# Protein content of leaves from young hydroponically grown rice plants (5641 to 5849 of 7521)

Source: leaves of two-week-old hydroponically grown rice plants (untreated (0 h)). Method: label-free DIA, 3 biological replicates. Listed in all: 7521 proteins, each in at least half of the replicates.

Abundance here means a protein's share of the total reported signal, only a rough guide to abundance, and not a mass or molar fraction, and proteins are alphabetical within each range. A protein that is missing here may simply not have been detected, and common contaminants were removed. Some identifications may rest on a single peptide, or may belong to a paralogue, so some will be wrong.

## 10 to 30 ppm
4CLL6 (4-coumarate--CoA ligase-like 6)
ACBP5 (Acyl-CoA-binding domain-containing protein 5)
ACS6 (1-aminocyclopropane-1-carboxylate synthase 6)
APR1 (Probable 5'-adenylylsulfate reductase 1, chloroplastic)
B1114B07.26 (Uncharacterized protein)
B9FVN0 (cDNA clone:001-026-G04, full insert sequence)
CDKB1-1 (Cyclin-dependent kinase B1-1)
CESA7 (Cellulose synthase A catalytic subunit 7 [UDP-forming])
CHLG (Chlorophyll synthase, chloroplastic)
CRYD (Cryptochrome DASH, chloroplastic/mitochondrial)
CSLF6 (Probable mixed-linked glucan synthase 6)
CYCT1-3 (Cyclin-T1-3)
CYP71P1 (Tryptamine 5-hydroxylase)
DUR3 (Urea-proton symporter DUR3)
ELP3 (Elongator complex protein 3)
GCN5 (Histone acetyltransferase GCN5)
GCP2 (Glycoprotease 2)
HMA4 (Copper-transporting ATPase HMA4)
HUB2 (E3 ubiquitin-protein ligase BRE1-like 2)
LOC_Os03g64210 (RuBisCO subunit binding-protein alpha subunit, chloroplast, putative, expressed)
LOC_Os10g39710 (Strictosidine synthase family protein, expressed)
LOC_Os11g04220 (HEAT repeat family protein, expressed)
LOC_Os12g27090 (Expressed protein)
LPR2 (Multicopper oxidase LPR1 homolog 2)
LST8 (Target of rapamycin complex subunit LST8)
MED10 (Mediator of RNA polymerase II transcription subunit 10)
OJ1111_H02.19-1 (Os08g0483200 protein)
OJ1113_A10.31-2 (Signal recognition particle receptor)
OJ1118_D07.29 (OsLRK1(Receptor-type protein kinase))
OJ1123_G08.16 (AP complex subunit sigma)
OJ1136_F03.24 (Calcium/calmodulin-dependent protein kinase)
OJ1634_B10.106-1 (CobW protein)
OJ1754_E06.1 (Cinnamoyl-CoA reductase)
Os01g0158100 (Os01g0158100 protein)
Os01g0208400 (Os01g0208400 protein)
Os01g0227500 (Cytochrome P450 71A1)
Os01g0242600 (C2 domain-containing protein-like)
Os01g0265900 (Os01g0265900 protein)
Os01g0567400 (Os01g0567400 protein)
Os01g0616400 (Zinc finger CCCH domain-containing protein 8)
Os01g0641800 (Os01g0641800 protein)
Os01g0645900 (Os01g0645900 protein)
Os01g0687700 (Os01g0687700 protein)
Os01g0753200 (Os01g0753200 protein)
Os01g0767600 (Os01g0767600 protein)
Os01g0801000 (DNA-(apurinic or apyrimidinic site) endonuclease)
Os01g0801600 (Probable glycerol-3-phosphate dehydrogenase [NAD(+)] 2, cytosolic)
Os01g0887700 (PHD finger protein ALFIN-LIKE 6)
Os01g0940600 (Os01g0940600 protein)
Os02g0110400 (Os02g0110400 protein)
Os02g0138600 (Os02g0138600 protein)
Os02g0207400 (Glycosyltransferase)
Os02g0219200 (Beta-galactosidase 4)
Os02g0243300 (Glycosyltransferase)
Os02g0329300 (Os02g0329300 protein)
Os02g0461600 (Os02g0461600 protein)
Os02g0591800 (Brix domain-containing protein)
Os02g0605600 (Os02g0605600 protein)
Os02g0611400 (Os02g0611400 protein)
Os02g0755400 (Os02g0755400 protein)
Os02g0829600 (Os02g0829600 protein)
Os03g0124200 (Os03g0124200 protein)
Os03g0242900 (Os03g0242900 protein)
Os03g0255200 (Os03g0255200 protein)
Os03g0283600 (Cardiolipin synthase (CMP-forming))
Os03g0284500 (Os03g0284500 protein)
Os03g0650700 (Os03g0650700 protein)
Os03g0701200 (HAD-superfamily hydrolase, subfamily IA, variant 3, putative)
Os03g0760200 (Os03g0760200 protein)
Os03g0821800 (dolichyl-phosphate beta-glucosyltransferase)
Os03g0853700 (Expressed protein)
Os03g0857750 (Os03g0857750 protein)
Os04g0224600 (Os04g0224600 protein)
Os04g0455600 (OSJNBa0006M15.14 protein)
Os04g0463000 (B1358B12.16 protein)
Os04g0493600 (Os04g0493600 protein)
Os04g0528300 (Os04g0528300 protein)
Os04g0608800 (YTH domain-containing family protein)
Os04g0635700 (OSJNBa0043L09.26 protein)
Os04g0651000 (Peroxidase)
Os04g0672900 (Os04g0672900 protein)
Os04g0692900 (Os04g0692900 protein)
Os05g0163100 (PHD finger protein ALFIN-LIKE 1)
Os05g0188100 (Os05g0188100 protein)
Os05g0357200 (Mitochondrial carrier protein)
Os05g0419100 (PHD finger protein ALFIN-LIKE 5)
Os05g0419500 (Os05g0419500 protein)
Os05g0497700 (Os05g0497700 protein)
Os05g0559350 (Os05g0559350 protein)
Os06g0112200 (Methylthioadenosine/S-adenosyl homocysteine nucleosidase)
Os06g0149500 (Os06g0149500 protein)
Os06g0157800 (Succinate dehydrogenase assembly factor 4, mitochondrial)
Os06g0168000 (Metaxin)
Os06g0187500 (Glycosyltransferase)
Os06g0218100 (Os06g0218100 protein)
Os06g0470150 (HGA4)
Os06g0498900 (GTPase)
Os06g0557100 (Os06g0557100 protein)
Os06g0606900 (Os06g0606900 protein)
Os06g0617800 (Ribose-phosphate pyrophosphokinase 2, chloroplastic)
Os06g0638900 (Os06g0638900 protein)
Os06g0665900 (Thioredoxin O, mitochondrial)
Os06g0688200 (Os06g0688200 protein)
Os06g0715200 (Os06g0715200 protein)
Os07g0145400 (Os07g0145400 protein)
Os07g0587100 (Glycosyltransferase)
Os07g0604500 (Os07g0604500 protein)
Os07g0663500 (Os07g0663500 protein)
Os07g0687100 (Os07g0687100 protein)
Os08g0137800 (Os08g0137800 protein)
Os08g0159800 (Zinc finger CCCH domain-containing protein 56)
Os08g0224200 (YTH domain-containing family protein)
Os08g0305300 (Os08g0305300 protein)
Os08g0392100 (2-oxoglutarate-dependent oxygenase)
Os08g0439900 (Os08g0439900 protein)
Os08g0476400 (Os08g0476400 protein)
Os08g0490300 (Cleavage and polyadenylation specific factor)
Os09g0352400 (Os09g0352400 protein)
Os09g0415700 (Methyltransferase)
Os09g0439700 (Os09g0439700 protein)
Os09g0515100 (Bromodomain protein 103-like)
Os09g0533300 (Os09g0533300 protein)
Os09g0544900 (Os09g0544900 protein)
Os09g0565450 (Os09g0565450 protein)
Os09g0569400 (Cleavage and polyadenylation specificity factor subunit 2)
Os10g0138100 (Probable aldehyde oxidase 1)
Os10g0468500 (non-specific serine/threonine protein kinase)
Os10g0469900 (Os10g0469900 protein)
Os10g0471350 (RNA helicase)
Os10g0498700 (Os10g0498700 protein)
Os10g0502400 (Glutamyl-tRNA reductase, chloroplastic)
Os10g0545300 (Os10g0545300 protein)
Os11g0146700 (Os11g0146700 protein)
Os11g0425300 (Protein PEP-RELATED DEVELOPMENT ARRESTED 1 homolog, chloroplastic)
Os11g0473832 (Os11g0473832 protein)
Os11g0490800 (Os11g0490800 protein)
Os11g0571900 (Os11g0571900 protein)
Os11g0579800 (H/ACA ribonucleoprotein complex subunit)
Os12g0172500 (Os12g0172500 protein)
Os12g0173400 (Os12g0173400 protein)
Os12g0500700 (Os12g0500700 protein)
OSJNBa0022C08.16 (Inositol hexakisphosphate and diphosphoinositol-pentakisphosphate kinase)
OSJNBa0029C15.26 (Uncharacterized protein)
OSJNBa0058E19.13 (Os10g0361000 protein)
OSJNBb0061B07.11 (Uncharacterized protein)
OSJNBb0062D12.129-2 (MAP4 kinase)
OSJNBb0070O09.3 (Serine/threonine protein phosphatase 2A regulatory subunit)
OSJNBb0096E05.17 (OSJNBb0096E05.17 protein)
OsJ_00732 (Late embryogenesis abundant protein LEA-2 subgroup domain-containing protein)
OsJ_00998 (ribonuclease Z)
OsJ_03283 (Starch synthase, chloroplastic/amyloplastic)
OsJ_04941 (Radical SAM core domain-containing protein)
OsJ_05143 (4-coumarate--CoA ligase)
OsJ_05728 (SEC7 domain-containing protein)
OsJ_06707 (Peptidase A1 domain-containing protein)
OsJ_06841 (DUF7903 domain-containing protein)
OsJ_07340 (Folate receptor-like domain-containing protein)
OsJ_08121 (PDZ domain-containing protein)
OsJ_08191 (Uncharacterized protein)
OsJ_08962 (Fe2OG dioxygenase domain-containing protein)
OsJ_09044 (Ribose-phosphate pyrophosphokinase N-terminal domain-containing protein)
OsJ_09348 (Cytochrome P450 family protein, expressed)
OsJ_09454 (FAD-binding domain-containing protein)
OsJ_10704 (Protein kinase domain-containing protein)
OsJ_12285 (Uncharacterized protein)
OsJ_12325 (UBC core domain-containing protein)
OsJ_12854 (C3HC-type domain-containing protein)
OsJ_13020 (4-coumarate--CoA ligase)
OsJ_13844 (Uncharacterized protein)
OsJ_14529 (AB hydrolase-1 domain-containing protein)
OsJ_15211 (OSJNBb0011N17.6 protein)
OsJ_17926 (DUF4283 domain-containing protein)
OsJ_19129 (KOW domain-containing protein)
OsJ_19544 (Homeodomain-like transcription factor superfamily protein)
OsJ_20895 (Acylphosphatase)
OsJ_21344 (FKBP12-interacting protein of 37 kDa)
OsJ_24962 (FRIGIDA-like protein)
OsJ_25279 (Dirigent protein)
OsJ_25626 (Nuclear pore complex protein NUP214)
OsJ_25691 (Importin N-terminal domain-containing protein)
OsJ_27736 (Histidine kinase/HSP90-like ATPase domain-containing protein)
OsJ_28540 (Exosome complex component RRP41 homolog)
OsJ_30308 (Cytochrome b561, DM13 and DOMON domain-containing protein)
OsJ_30757 (Uncharacterized protein)
OsJ_31499 (Phospholipid-transporting ATPase)
OsJ_32699 (Uncharacterized protein)
OsJ_33383 (BZIP domain-containing protein)
OsJ_33908 (Bifunctional dihydrofolate reductase-thymidylate synthase)
OsJ_34195 (GOST seven transmembrane domain-containing protein)
OsJ_34486 (Barwin domain-containing protein)
OsJ_34736 (AAA+ ATPase domain-containing protein)
OsJ_34826 (Importin N-terminal domain-containing protein)
OsJ_35058 (NAC domain-containing protein)
OsJ_35372 (RNA cytidine acetyltransferase)
OsJ_36592 (Suppressor of forked domain-containing protein)
P0503D09.130 (Os07g0647400 protein)
P0504A05.27-1 (Ribulokinase)
P0523B07.38-1 (Os09g0258000 protein)
P0557A01.81 (Drought-inducible protein 1OS)
P0637D03.44-1 (Glycine cleavage system H protein)
P0684C01.7-1 (Protein-lysine N-methyltransferase OsJ_00177)
POLD1 (DNA polymerase delta catalytic subunit)
PUB12 (U-box domain-containing protein 12)
PYRD (Dihydroorotate dehydrogenase (quinone), mitochondrial)
ROC6 (Homeobox-leucine zipper protein ROC6)
SHL2 (Probable RNA-dependent RNA polymerase SHL2)
SNAP32 (SNAP25 homologous protein SNAP32)
TGA2.1 (Transcription factor TGA2.1)
ZHD9 (Zinc-finger homeodomain protein 9)